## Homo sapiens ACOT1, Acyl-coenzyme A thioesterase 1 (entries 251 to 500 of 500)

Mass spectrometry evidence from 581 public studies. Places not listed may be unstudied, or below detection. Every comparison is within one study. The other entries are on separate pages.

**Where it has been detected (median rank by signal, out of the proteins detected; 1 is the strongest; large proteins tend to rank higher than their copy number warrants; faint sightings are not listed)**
* iPSC-derived podocytes: no. 1600 of 3400 (1 study)
* intestinal organoid monolayers (Homo sapiens with microbial community): no. 2300 of 6300 (1 study)
* appendix: no. 1300 of 2000 (1 study)
* SW1710 cells: no. 1400 of 2500 (1 study)
* MEG-01 cells: no. 2500 of 7300 (2 studies, 2100 to 2800)
* PNT1A cells: no. 2100 of 5300 (1 study)
* CD4+ CAR-T cells: no. 2100 of 5100 (1 study)
* cerebellum: no. 1800 of 3700 (3 studies, 1400 to 1800)
* NCI-H838 cells: no. 1600 of 3100 (1 study)
* BLM cells: no. 2600 of 7700 (1 study)
* H460 cells: no. 1600 of 3000 (1 study)
* IGROV1 cells: no. 2100 of 5200 (1 study)
* hTERT RPE-1 cells: no. 2500 of 7100 (1 study)
* honeycomb cyst airway: no. 1800 of 3500 (1 study)
* Capan-2 cells: no. 2100 of 4900 (1 study)
* SK-BR-3 cells: no. 2300 of 5700 (2 studies, 1300 to 3200)
* MIA PaCa-2 cells: no. 2400 of 6100 (5 studies, 1700 to 3200)
* placenta barrier model: no. 2600 of 7000 (1 study)
* kidney organoids: no. 1800 of 3500 (1 study)
* HEK293 Flp-In cells: no. 2800 of 8400 (1 study)
* intrahepatic cholangiocarcinoma cell lines: no. 1600 of 2700 (1 study)
* H1299 cells: no. 2400 of 5700 (2 studies, 1500 to 3300)
* HMC3 cells: no. 2800 of 8100 (2 studies, 2500 to 3100)
* MFM223 and MDA-MB-231 cells: no. 2600 of 6900 (1 study)
* Ramos cells: no. 2400 of 5500 (2 studies, 2200 to 2500)
* KCNR cells: no. 3000 of 8700 (1 study)
* anus: no. 1600 of 2600 (1 study)
* oral squamous cell carcinoma: no. 2200 of 4600 (1 study)
* RKO cells: no. 2700 of 6600 (4 studies, 1900 to 4700)
* glioblastoma cells: no. 2600 of 6400 (3 studies, 1400 to 3400)
* bone marrow mesenchymal stem cells: no. 2500 of 5500 (2 studies, 1200 to 3700)
* small airway: no. 1700 of 2600 (1 study)
* CD8+ T cell clones: no. 1800 of 2800 (1 study)
* HPAF-II cells: no. 2400 of 4900 (1 study)
* HPNE cells: no. 2400 of 4900 (1 study)
* KYSE-270 cells: no. 3100 of 8300 (1 study)
* OECM-1 cells: no. 2800 of 6700 (1 study)
* induced pluripotent stem cells: no. 3000 of 7800 (5 studies, 2300 to 3800)
* liver endothelial cells: no. 3100 of 8400 (1 study)
* NIH:OVCAR-3 cells: no. 2400 of 4900 (1 study)
* SU-DIPGXIII cells: no. 1800 of 2600 (1 study)
* LM2 cells: no. 3000 of 7400 (1 study)
* umbilical vein endothelial cells: no. 2700 of 5600 (4 studies, 1100 to 3300)
* OVCAR-3 cells: no. 3300 of 8700 (2 studies, 1900 to 4700)
* kidney endothelial cells: no. 3300 of 8500 (1 study)
* Huh7 xenograft tumor (Homo sapiens with Mus musculus): no. 2400 of 4400 (1 study)
* bronchial epithelial cells: no. 2200 of 3700 (1 study)
* cardiac endothelial cells: no. 3300 of 8400 (1 study)
* ovarian clear cell carcinoma cells: no. 2800 of 6100 (1 study)
* CD8+ T cells: no. 2000 of 2900 (1 study)
* A375 cells: no. 2800 of 6100 (3 studies, 2100 to 3800)
* RCC4 cells: no. 2900 of 6300 (1 study)
* cardiac fibroblasts: no. 2300 of 3900 (1 study)
* blood platelets: no. 2300 of 4100 (1 study)
* NLF cells: no. 2200 of 3600 (1 study)
* IMR-90 cells: no. 3400 of 8500 (1 study)
* lung endothelial cells: no. 3400 of 8500 (1 study)
* brain microvascular endothelial cells: no. 2600 of 4900 (3 studies, 2500 to 3400)
* dermal microvascular endothelial cells: no. 3000 of 6700 (2 studies, 2000 to 4100)
* NBL-S cells: no. 2300 of 3900 (1 study)
* H1975 cells: no. 2100 of 3000 (1 study)
* cholangiocytes: no. 3200 of 7500 (1 study)
* brain organoids (Homo sapiens with Oropouche virus): no. 2700 of 5200 (1 study)
* Flp-In 293 cells: no. 3300 of 7700 (1 study)
* SK-MEL-147 cells: no. 3400 of 8000 (1 study)
* head and neck squamous cell carcinoma tumor: no. 3700 of 9200 (1 study)
* OCI-AML3 cells: no. 2500 of 4100 (1 study)
* lung microvascular endothelial cells: no. 2600 of 4600 (1 study)
* DKFZ-BT66 cells: no. 2900 of 5700 (1 study)
* stem cell-derived cardiomyocyte aggregates: no. 2500 of 4000 (1 study)
* endothelial colony forming cells: no. 3600 of 8300 (1 study)
* blood neutrophils: no. 2500 of 3800 (3 studies, 1800 to 2700)
* sperm: no. 3200 of 6300 (2 studies, 2500 to 4000)
* Burkitt lymphoma tumor: no. 2800 of 4900 (1 study)
* iPSC-derived midbrain progenitor cells: no. 3300 of 6700 (1 study)
* tumor pericytes: no. 3100 of 5600 (1 study)
* blood outgrowth endothelial cells: no. 3800 of 8300 (1 study)
* HCT-15 cells: no. 3100 of 5400 (1 study)
* SNU-423 cells: no. 3400 of 6600 (1 study)
* endometrium: no. 2700 of 4000 (1 study)
* aortic endothelial cells: no. 4000 of 8600 (1 study)
* brain endothelial cells: no. 4000 of 8500 (1 study)
* D283 Med cells: no. 4300 of 9600 (1 study)
* HCCLM3 cells: no. 3300 of 5800 (1 study)
* 1BR3-hTERT cells: no. 3800 of 7400 (1 study)
* MelJuSo cells: no. 3800 of 6700 (1 study)
* osteosarcoma cells: no. 4000 of 7100 (1 study)
* giant cell tumor of bone cells: no. 4000 of 7000 (1 study)
* BJ-5ta cells: no. 3800 of 6400 (1 study)
* CD34+ hematopoietic stem/progenitor cells: no. 4000 of 7000 (1 study)
* EBC-1 cells: no. 4100 of 7100 (1 study)
* cerebral organoids: no. 4100 of 6800 (3 studies, 1500 to 4600)
* SaOS-2 cells: no. 4200 of 7000 (1 study)
* DKFZ-BT40 cells: no. 3700 of 5600 (1 study)
* HMy2.C1R cells: no. 4400 of 7700 (1 study)
* OPM-2 cells: no. 4600 of 8100 (1 study)
* vertebra: no. 3900 of 5700 (1 study)
* trophectoderm-like cells: no. 4800 of 8600 (1 study)
* OV231 cells: no. 4400 of 7200 (1 study)
* NCI-H292 cells: no. 4100 of 6000 (1 study)
* SEM cells: no. 5300 of 8100 (1 study)
* HT-1080 cells: no. 5400 of 8200 (1 study)
* NCI-H660 cells: no. 5800 of 9500 (1 study)

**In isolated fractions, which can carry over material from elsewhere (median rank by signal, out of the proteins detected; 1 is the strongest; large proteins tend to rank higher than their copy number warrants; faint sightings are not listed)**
* U2OS cells, mitochondria-enriched membranes: no. 140 of 3900 (1 study)
* U2OS cells, mitochondrial membranes: no. 140 of 3600 (1 study)
* adipocytes, mitochondria: no. 120 of 2000 (1 study)
* SH-SY5Y cells, mitochondria: no. 150 of 3000 (1 study)
* HEK293 cells, mitochondria: no. 280 of 3100 (6 studies, 54 to 1100)
* skeletal muscle, mitochondria-enriched fraction: no. 180 of 1100 (1 study)
* HEK293T cells, mitochondria: no. 370 of 2800 (2 studies, 300 to 450)
* liver, RIPA-soluble fraction: no. 350 of 2200 (1 study)
* liver, S9 fraction: no. 240 of 850 (1 study)
* virions (Human betaherpesvirus 5 with Homo sapiens): no. 540 of 2800 (1 study)
* liver, RIPA-insoluble fraction: no. 430 of 1600 (1 study)
* kidney tubulointerstitium, extracellular matrix-enriched fraction: no. 440 of 1500 (1 study)
* bronchial epithelial cells, mucus: no. 720 of 4000 (1 study)
* nasal epithelial cells, mucus: no. 720 of 4000 (1 study)
* glomerulus, cellular fraction: no. 550 of 2300 (1 study)
* fibroblasts, mitochondria-enriched membranes: no. 700 of 3100 (1 study)
* THP-1 cells, culture medium: no. 580 of 2000 (1 study)
* engineered vascular tissue, soluble extract: no. 1200 of 8100 (1 study)
* glioblastoma cells, mitochondria-associated membranes: no. 1200 of 7500 (1 study)
* LNCaP cells, extracellular vesicles: no. 920 of 3800 (1 study)
* liver, microsomes: no. 940 of 3800 (1 study)
* foreskin fibroblasts, cytoplasm: no. 1300 of 5900 (1 study)
* PC-3 cells, extracellular vesicles: no. 1000 of 3600 (1 study)
* engineered vascular tissue, ECM-enriched extract (guanidine): no. 1600 of 7800 (1 study)
* vascular smooth muscle cells, extracellular vesicles: no. 1100 of 3900 (1 study)
* metastatic melanoma tissue, extracellular vesicles: no. 1600 of 6000 (1 study)

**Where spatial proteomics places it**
* mitochondrion (UniProt gives cytoplasm and cytosol): U2OS cells, Flp-In 293 cells, liver, SGBS adipocytes, THP-1 cells, A549 cells

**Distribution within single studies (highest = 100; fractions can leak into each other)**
* SK-BR-3 cells 100, BT-549 cells 95, MCF7 cells 67, HCC1569 cells 60, down to HCC1954 cells 45
* MDA-MB-157 cells 100, HCC1419 cells 90, T47D cells 73, MCF7 cells 60, down to HCC38 cells 38
* SH-4 cells 100, RPMI-7951 cells 93, SK-MEL-3 cells 72, SK-MEL-1 cells 59, down to G-361 cells 5
* TT cells 100, COR-L24 cells 83, SU.86.86 cells 45, KYSE-270 cells 13
* adipocytes 100, white adipose tissue 58, stromal vascular fraction 25
* HepG2 cells 100, PLC/PRF/5 cells 36, HuH-1 cells 22, HLF cells 17, down to PH5CH hepatocytes 7
* NCI-H2030 cells 100, MCF7 cells 91, NCI-H1975 cells 75, SK-MEL-2 cells 71, down to LPS141 cells 27
* HepG2 cells 100, LNCaP cells 76, A549 cells 31, U2OS cells 21, down to K562 cells 1
* HepG2 cells 100, PLC/PRF/5 cells 36, HuH-1 cells 22, HLF cells 17, down to PH5CM-LTb1 cells 4
* A2780 cells 100, KURAMOCHI cells 46, CaOV3 cells 44, JHOC-5 cells 43, down to NIH:OVCAR-3 cells 26
* NOMO-1 cells 100, MOLM-16 cells 41
* fractions of HEK293T cells: whole 100, REEP5-positive ER membrane vesicles 61, microsomes 29
* fractions of HEK293T cells: whole 100, SEC61b-positive ER membrane vesicles 64, microsomes 43
* fractions of MDA-MB-231 cells: motile vesicles 100, blebbisomes 44, large extracellular vesicles 19, small extracellular vesicles 12

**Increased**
* 6 Gy irradiation (48 h) vs untreated, in PBRM1 knockout cells [human 1BR3-hTERT immortalized fibroblasts]: 1.8x (n=2)
* 22Rv1 prostate cancer cells vs benign RWPE-1 cells, both in MEM [human 22Rv1 prostate cancer cells vs human RWPE-1 benign prostate epithelial cells]: 2.3x (n=3)
* gefitinib (48 h) vs untreated, both with control siRNA [human A431 epidermoid carcinoma cells]: 2.6x (n=3)
* gefitinib (48 h) vs untreated, both with BCL6 siRNA [human A431 epidermoid carcinoma cells]: 1.9x (n=3)
* osteogenic induction for 14 days vs growth medium (day 0), mock control cells [human ASC/TERT1 adipose-derived mesenchymal stem cells carrying an empty vector]: 2.2x (n=3)
* osteogenic induction for 14 days vs growth medium (day 0), control shRNA cells [human ASC/TERT1 adipose-derived mesenchymal stem cells carrying a control shRNA vector]: 2.3x (n=3)
* adipogenic differentiation (14 days) vs undifferentiated [human bone marrow-derived mesenchymal stromal cells expanded in culture]: 3.1x (n=5)
* BT-549 triple-negative breast cancer cells vs non-tumorigenic MCF-10A cells [human BT-549 breast cancer cells vs human MCF-10A breast epithelial cells]: 6.5x (n=9)
* 3 µM Compound X (18 h) vs DMSO vehicle [primary human intrahepatic cholangiocytes grown in culture]: 1.5x (n=3)
* Torin vs DMSO [cultured human cells (FamC set)]: 1.5x (n=4)
* STM METTL3 inhibitor vs DMSO [cultured human cells]: 1.6x (n=4)
* conversion into adipocyte-like cells vs non-converted fibroblasts [normal human dermal fibroblasts cultured in vitro]: 2x (n=6)
* 60 days of differentiation vs undifferentiated stem cells [human neocortex-derived neuroepithelial stem cell cultures]: 2.2x (n=3)
* 90 days of differentiation vs undifferentiated stem cells [human neocortex-derived neuroepithelial stem cell cultures]: 2.7x (n=3)
* 120 days of differentiation vs undifferentiated stem cells [human neocortex-derived neuroepithelial stem cell cultures]: 2.9x (n=2)
* rosiglitazone vs solvent control [adipocytes differentiated in culture from stromal vascular fraction cells of human subcutaneous adipose tissue]: 15x (n=7)
* narciclasine (24 h) vs DMSO [human HMC3 microglial cells]: 1.8x (n=3)
* Torin2 (24 h) vs DMSO [human HMC3 microglial cells]: 2x (n=3)
* DMAG-17 (3 days) vs untreated [proliferative early-passage human IMR90 lung fibroblasts]: 1.7x (n=3)
* serum starvation (0.01% FBS, 1 day) vs complete medium [proliferative early-passage human IMR90 lung fibroblasts]: 3x (n=3)
* induced hepatocytes vs iPSCs, both control [induced hepatocytes differentiated from human iPSCs in culture vs human induced pluripotent stem cells]: 9.2x (n=5)
* Ngn2-induced neurons (18 days) vs hiPSCs [human hiPSC-derived Ngn2-induced neurons vs human hiPSCs]: 3x (n=2)
* day 7 of neuronal induction vs undifferentiated iPSCs [human iPSC-derived cells carrying doxycycline-inducible NGN2, cultured feeder-free]: 2.1x (n=3)
* day 14 of neuronal induction vs undifferentiated iPSCs [human iPSC-derived cells carrying doxycycline-inducible NGN2, cultured feeder-free]: 2.4x (n=3)
* day 60 vs day 5 of maturation, wild type [human iPSC-derived cardiomyocytes]: 64x (n=3)
* day 60 vs day 5 of maturation, cTnC D65A mutant [human iPSC-derived cardiomyocytes]: 18x (n=3)
* iPSC-derived endothelial cells (day 21) vs undifferentiated iPSCs [human iPSC-derived endothelial cells vs human induced pluripotent stem cells]: 2.7x (n=3)
* day 17 of differentiation vs day 0 [human induced pluripotent stem cells differentiated into keratinocytes in culture]: 3.3x (n=5)
* day 11 of differentiation vs day 0 iPSCs [human Ff-I01 iPSCs differentiated into hepatocyte-like cells in 2D culture]: 1.7x (n=3)
* day 13 of differentiation vs day 0 iPSCs [human Ff-I01 iPSCs differentiated into hepatocyte-like cells in 2D culture]: 5.5x (n=3)
* day 17 of differentiation vs day 0 iPSCs [human Ff-I01 iPSCs differentiated into hepatocyte-like cells in 2D culture]: 14x (n=2)
* day 21 of differentiation vs day 0 iPSCs [human Ff-I01 iPSCs differentiated into hepatocyte-like cells in 2D culture]: 11x (n=3)
* hepatocellular carcinoma vs intrahepatic cholangiocarcinoma on normal liver [fresh-frozen tumour tissue from patients with liver or bile duct cancers]: 5.7x (n=6)
* LNCaP prostate cancer cells vs benign RWPE-1 cells, both in MEM [human LNCaP prostate cancer cells vs human RWPE-1 benign prostate epithelial cells]: 6.8x (n=3)
* compound T (48 h) vs DMSO [human LNCaP cells]: 2.5x (n=3)
* palbociclib (7 days) vs DMSO, in serum-containing medium [human MDA-MB-231 breast cancer cells]: 2.3x (n=2)
* palbociclib (7 days) vs DMSO, serum-free medium for the last 24 h [human MDA-MB-231 breast cancer cells]: 2.2x (n=3)
* palbociclib (7 days) vs DMSO [serum-free culture medium of human MDA-MB-231 breast cancer cells]: 1.8x (n=3)
* doxycycline-induced EWSR1-FLI1 knockdown vs untreated [human MHH-ES-1 Ewing sarcoma cells with doxycycline-inducible EWSR1-FLI1 shRNA]: 1.5x (n=3)
* IGF1 supplementation vs none, day 5 of differentiation [primary human myotubes differentiated in culture from skeletal muscle myoblasts in serum-free medium]: 2.7x (n=4)
* ALKAL2 with lorlatinib vs ALKAL2 alone, 24 h [human NB1 neuroblastoma cells]: 1.3x (n=2)
* IFN-γ (48 h) vs no IFN-γ, both with PTP4A1 siRNA [human NCI-H1944 lung adenocarcinoma cells]: 1.4x (n=3)
* DOT1L inhibitor plus EZH2 inhibitor vs DMSO [human OCI-Ly18 diffuse large B cell lymphoma cells]: 1.9x (n=4)
* doxycycline-induced CDS2 knockout vs DMSO vehicle [human OMM2.5 uveal melanoma cells expressing Cas9 with a doxycycline-inducible CDS2 sgRNA]: 1.5x (n=3)
* RMC-7977 (168 h) vs DMSO [human PANC-1 pancreatic cancer cells]: 1.9x (n=3)
* day 59 duct-like organoids vs day 13 pancreatic progenitors [pancreatic cells differentiated in vitro from human embryonic stem cell line HUES8]: 13x (n=3)
* PC3 prostate cancer cells vs benign RWPE-1 cells, both in MEM [human PC3 prostate cancer cells vs human RWPE-1 benign prostate epithelial cells]: 3.8x (n=3)
* day 3 vs day 0 of neuronal induction, 2D culture [human ReNcell neural stem cells differentiated into neurons]: 1.5x (n=2)
* day 8 vs day 0 of neuronal induction, 2D culture [human ReNcell neural stem cells differentiated into neurons]: 2x (n=2)
* day 18 vs day 0 of neuronal induction, 2D culture [human ReNcell neural stem cells differentiated into neurons]: 2.3x (n=2)
* 10 µM TBBPS vs DMSO (8 days) [in vitro differentiated human SGBS adipocytes]: 1.7x (n=4)
* 10 µM TCBPS vs DMSO (8 days) [in vitro differentiated human SGBS adipocytes]: 1.6x (n=4)
* differentiation for 10 days vs undifferentiated, wild type [human SH-SY5Y neuroblastoma cells]: 1.7x (n=3)
* 2 days after wounding vs 1 day after wounding [full-thickness skin biopsies from leg wounds of healthy older adults]: 1.6x (n=14)
* FB23-2 (8 µM, 24 h) vs DMSO [patient-derived SU-DIPGXIII diffuse midline glioma cells]: 1.8x (n=3)
* oxaliplatin vs untreated, both with scramble siRNA [human SW620 colorectal cancer cells]: 4.3x (n=3)
* oxaliplatin vs untreated, both with OGT knockdown [human SW620 colorectal cancer cells]: 3.7x (n=3)
* SW620 vs SW480 cells [human SW620 colorectal adenocarcinoma cells vs human SW480 colorectal adenocarcinoma cells]: 1.5x (n=3)
* PMA-differentiated M0 macrophages vs undifferentiated THP-1 monocytes [PMA-differentiated human THP-1 macrophages vs human THP-1 cells]: 3.3x (n=3)

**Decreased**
* term vs second trimester gestation [extracellular vesicles isolated from human amniotic fluid]: 3x (n=6)
* ulcerative colitis affected area vs control [ascending colon biopsies from pediatric patients]: 3.7x (n=30)
* SARS-CoV-2 infection vs mock [primary human brain astrocytes cultured from healthy cortical tissue]: 1.5x (n=3)
* HIV-1 and SARS-CoV-2 co-infection vs mock [primary human brain astrocytes cultured from healthy cortical tissue]: 1.5x (n=3)
* EBV infection (2 days) vs uninfected [primary B cells isolated from human peripheral blood and cultured]: 1.6x (n=3)
* EBV infection (4 days) vs uninfected [primary B cells isolated from human peripheral blood and cultured]: 1.9x (n=3)
* EBV infection (7 days) vs uninfected [primary B cells isolated from human peripheral blood and cultured]: 1.8x (n=3)
* EBV infection (14 days) vs uninfected [primary B cells isolated from human peripheral blood and cultured]: 1.5x (n=3)
* EBV infection (28 days) vs uninfected [primary B cells isolated from human peripheral blood and cultured]: 1.4x (n=3)
* triple-negative breast tumor vs matched adjacent non-tumor tissue [surgically resected breast tissue from patients with triple-negative breast cancer]: 1.9x (n=9)
* 96 h after BCR stimulation vs before stimulation [primary chronic lymphocytic leukemia B cells from peripheral blood of patients, cultured ex vivo]: 1.6x (n=6)
* colorectal cancer tumor vs adjacent normal tissue [colon tissue from colorectal cancer patients]: 1.5x (n=45)
* colorectal cancer vs adenoma [colorectal carcinoma tissue vs colorectal adenoma tissue]: 2.2x (n=30)
* FBL knockdown vs scrambled control, 96 h [cultured human cells]: 1.3x (n=3)
* KRAS G13D vs wild-type KRAS expression [human HEK293 Flp-In T-REx cells with tetracycline-induced KRAS-APEX2 fusion]: 1.5x (n=3)
* COX6B1 knockout vs wild type [human HEK293 cells]: 1.5x (n=3)
* ATP5F1B knockout vs wild type [human HEK293 cells]: 1.8x (n=3)
* hepatocellular carcinoma tumor vs adjacent non-tumor tissue [liver tissue from patients with hepatocellular carcinoma]: 2.1x (n=124)
* hepatocellular carcinoma tumor vs matched adjacent non-tumor tissue [liver tissue of hepatocellular carcinoma patients]: 3x (n=8)
* lymphocyte-rich hepatocellular carcinoma vs adjacent normal tissue [formalin-fixed paraffin-embedded liver tissue from patients with hepatocellular carcinoma]: 1.8x (n=13)
* severe alcohol-related hepatitis vs healthy liver [RIPA-soluble protein fraction of human liver tissue]: 2.9x (n=11)
* alcohol-related cirrhosis vs healthy liver [RIPA-soluble protein fraction of human liver tissue]: 1.7x (n=11)
* severe alcohol-related hepatitis vs healthy liver [RIPA-insoluble protein fraction of human liver tissue]: 2.3x (n=11)
* large cell neuroendocrine carcinoma vs adenocarcinoma [early-stage non-small cell lung cancer tumours]: 2x (n=10)
* TR-57 (150 nM, 48 h) vs DMSO vehicle [human MDA-MB-231 triple-negative breast cancer cells]: 2.3x (n=11)
* differentiated vs undifferentiated, wild type [human SH-SY5Y neuroblastoma cells]: 1.6x (n=3)
* periprosthetic joint infection vs non-infectious arthroplasty failure [sonicate fluid from arthroplasty components removed at revision surgery from people]: 3x (n=24)
* TNF plus cycloheximide (24 h) vs before treatment [culture supernatant of human THP-1 cells]: 1.6x (n=4)
* severe obesity vs non-obese controls [visceral abdominal adipose tissue of adults]: 1.8x (n=16)

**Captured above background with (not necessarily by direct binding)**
* MTS-APEX2 labelling pull-down vs negative control [streptavidin pull-downs of biotin-labelled proteins from human HEK293 cells expressing mitochondrial matrix-targeted APEX2]: 30x (n=3)
* HA-miniTurboID-DPP9 pull-down vs DPP9 knockout cells without bait [streptavidin pull-downs of biotinylated proteins from human HEK293 DPP9 knockout Flp-In T-REx cells]: quantified only in mTB-DPP9 bait (n=3)
* HA-miniTurboID-DPP9 S730A pull-down vs cells without bait, both with thapsigargin [streptavidin pull-downs of biotinylated proteins from human HEK293 DPP9 knockout Flp-In T-REx cells]: quantified only in mTB-DPP9 S730A bait (n=2)
* TurboID-TAp53β pull-down vs TurboID alone [streptavidin pull-downs from human U2OS Flp-In T-REx cells expressing TurboID fusions, induced with tetracycline for 24 h]: quantified only in TAp53β (n=3)

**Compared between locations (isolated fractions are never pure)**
* primary adipocytes vs stromal vascular fraction [Homo sapiens]: 3.9x higher (n=7)
* immune-enriched vs tumor-enriched cellular neighborhood [archival FFPE triple-negative breast cancer tissue, laser-microdissected cellular neighborhoods]: 2.1x lower (n=4)
* CAF secretome vs colorectal cancer cell secretome [Homo sapiens culture medium]: 1.4x higher (n=9)
* nuclear fraction vs cytoplasmic fraction [Homo sapiens HEK293F cells]: quantified only in cytoplasm input (n=4)
* microsomes vs cell lysate [human HEK293T cells expressing cleavable epitope-tagged REEP5]: 3.6x lower (n=3)
* microsomes vs cell lysate [human HEK293T cells expressing cleavable epitope-tagged SEC61b]: 2.3x lower (n=3)
* HepG2 cells vs PH5CH hepatocytes [Homo sapiens]: 13x higher (n=3)
* HLE cells vs PH5CH hepatocytes [Homo sapiens]: 2.1x higher (n=3)
* neurites vs somata, wild-type ZNF804A [Homo sapiens iPSC-derived cortical neurons]: 1.6x lower (n=5)
* KURAMOCHI vs NIHOVCAR3 cells [Homo sapiens]: 1.7x higher (n=6)
* MoVes vs small EVs [extracellular vesicles from human MDA-MB-231 breast cancer cells]: 8.9x higher (n=3)
* SCC-25 cells vs HSC-6 cells [Homo sapiens]: 9.7x higher (n=3)
* fast-twitch vs slow-twitch fibers, before training [Homo sapiens skeletal muscle fibers]: 1.7x lower (n=5)
* whole adipose tissue vs stromal vascular fraction [Homo sapiens]: 2.2x higher (n=7)